# BT_1693, Periplasmic linker protein, putative multidrug resistance protein in Bacteroides thetaiotaomicron [Q8A732]

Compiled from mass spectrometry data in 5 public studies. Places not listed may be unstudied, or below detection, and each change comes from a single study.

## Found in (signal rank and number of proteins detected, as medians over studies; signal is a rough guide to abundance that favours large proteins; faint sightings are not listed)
- cultured cells; no. 780 of 1900 (4 studies, 660 to 920)
- cultured cells (Bacteroides thetaiotaomicron with Agathobacter rectalis); no. 810 of 2000 (1 study)

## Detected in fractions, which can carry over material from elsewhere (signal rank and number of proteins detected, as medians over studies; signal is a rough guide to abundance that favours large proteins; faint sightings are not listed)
- cultured cells, membranes; no. 400 of 3200 (1 study)

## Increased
- whole cells of Bacteroides thetaiotaomicron VPI-5482 | BT1221 (G6PDH) deletion vs wild type | 3× (n=6)
- whole cells of Bacteroides thetaiotaomicron VPI-5482 | rokA (glucokinase) deletion vs wild type | 3.6× (n=5)
- whole cells of Bacteroides thetaiotaomicron VPI-5482 | rokA deletion in ppGpp0 background vs ppGpp0 alone | 2.8× (n=6)